## Arabidopsis thaliana INVA, Alkaline/neutral invertase A, mitochondrial

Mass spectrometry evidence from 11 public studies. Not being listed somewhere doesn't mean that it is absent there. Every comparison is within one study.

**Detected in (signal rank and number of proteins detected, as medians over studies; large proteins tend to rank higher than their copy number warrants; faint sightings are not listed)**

• seedling	rank 2800 of 6000 (2 studies, 2300 to 3400)
• cell suspension culture	rank 2800 of 4800 (1 study)
• root	rank 4100 of 7600 (3 studies, 3400 to 5300)
• seed	rank 5100 of 7800 (1 study)

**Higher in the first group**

• lon1-1 mutant vs wild type Col-0, in 8-day-old dark-grown seedlings of Arabidopsis thaliana: 1.7x (n=3)
• nitrogen starvation vs control with nitrogen, in Arabidopsis thaliana Col-0 plants: 2.9x (n=4)
• carbon starvation vs control with carbon, in atg5 knockout, in Arabidopsis thaliana plants: 1.7x (n=4)
• nitrogen starvation vs control with nitrogen, in atg7 knockout, in Arabidopsis thaliana plants: 5.3x (n=4)
• carbon starvation vs control with carbon, in atg8 nine-gene mutant, in Arabidopsis thaliana plants: 2.9x (n=4)
• nitrogen starvation vs control with nitrogen, in atg8 nine-gene mutant, in Arabidopsis thaliana plants: 2x (n=4)

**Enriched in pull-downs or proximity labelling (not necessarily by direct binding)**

• mtIF3-HA pull-down vs wild-type control pull-down, in anti-HA pull-downs from mitochondria purified from Arabidopsis thaliana: 31x (n=2)
• MTF BirA mitochondrial pull-down vs wild-type control pull-down, in streptavidin pull-downs of mitochondria from Arabidopsis thaliana root cell cultures: 2.7x (n=3)
• mRACE pull-down of MTF-labelled mitochondria vs wild-type negative control, root cultures, in mRACE affinity purifications from Arabidopsis thaliana root cultures: 3x (n=3)